**TG 18:2_18:2_22:5**

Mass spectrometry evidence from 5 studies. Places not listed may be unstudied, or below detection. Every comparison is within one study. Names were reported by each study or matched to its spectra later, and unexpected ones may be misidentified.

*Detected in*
- heart (Mus musculus) | 2 studies
- MIA PaCa-2 cells (Homo sapiens) | 1 study
- PANC-1 cells (Homo sapiens) | 1 study
- blood plasma (Mus musculus) | 1 study
- retina (Mus musculus) | 1 study

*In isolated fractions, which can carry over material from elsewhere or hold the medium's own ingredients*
- heart, mitochondria (Mus musculus) | 1 study